# TMX3, Protein disulfide-isomerase TMX3 isoform 1 in Sus scrofa [A0A4X1TWN6]

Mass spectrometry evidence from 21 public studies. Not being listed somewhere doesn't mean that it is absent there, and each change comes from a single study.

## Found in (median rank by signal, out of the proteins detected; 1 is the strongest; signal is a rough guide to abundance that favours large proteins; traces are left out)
  anterior pituitary cells; #360 of 6400 (1 study)
  pancreatic ductal organoids; #940 of 8300 (1 study)
  fermented sausage (Sus scrofa with Lactococcus lactis); #480 of 1900 (1 study)
  pituitary gland; #990 of 6400 (1 study)
  endometrium; #1200 of 5100 (1 study)
  heart left ventricle; #1100 of 3500 (1 study)
  caudate nucleus; #1300 of 5100 (1 study)
  lung; #1600 of 6100 (1 study)
  peripheral blood mononuclear cells; #1300 of 2800 (1 study)
  left ventricle; #1700 of 5000 (1 study)
  stomach fundus; #1200 of 2400 (1 study)
  left atrium; #1800 of 5200 (1 study)
  cerebral cortex; #1700 of 4600 (1 study)
  lung; #1700 of 4600 (1 study)
  heart; #1300 of 2400 (1 study)
  right ventricle; #2000 of 5000 (1 study)
  liver; #2200 of 5600 (1 study)
  granulosa cells; #1800 of 3700 (2 studies)
  artery; #1400 of 2100 (1 study)
  right atrium; #2200 of 5200 (1 study)
  longissimus dorsi muscle; #2200 of 5100 (1 study)
  breast; #1500 of 2200 (1 study)
  pancreas; #2600 of 6500 (2 studies, 2500 to 2800)
  duodenum; #2000 of 3500 (1 study)
  stomach pylorus; #1900 of 3000 (1 study)
  ileum; #2000 of 3300 (1 study)
  jejunum; #2100 of 3500 (1 study)
  skeletal muscle; #2100 of 3000 (1 study)
  cecum; #2300 of 3500 (1 study)

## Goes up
  6 months vs 0 months old, large-body Lijiang pigs — longissimus dorsi muscle of large-body Lijiang pigs — 1.6× (n=3)
  6 months vs 0 months old, small-body Lijiang pigs — longissimus dorsi muscle of small-body Lijiang pigs — 1.6× (n=3)
  Duchenne muscular dystrophy model (DMD exon 52 deletion) vs wild type — skeletal muscle (tibialis cranialis) of 3.5-month-old pigs — 1.9× (n=3)